**PM20D1 Peptidase M20 dimerisation domain-containing protein, Sus scrofa**

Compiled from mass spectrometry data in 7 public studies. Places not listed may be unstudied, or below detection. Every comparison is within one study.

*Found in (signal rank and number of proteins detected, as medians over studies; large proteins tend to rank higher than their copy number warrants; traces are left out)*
- blood plasma	no. 350 of 1000 (1 study)
- kidney	no. 820 of 3300 (1 study)
- pancreas	no. 1400 of 6900 (1 study)
- oocytes	no. 1000 of 1700 (1 study)
- anterior pituitary cells	no. 2700 of 6400 (1 study)
- skeletal muscle	no. 2000 of 3000 (1 study)
- left atrium	no. 3500 of 5200 (1 study)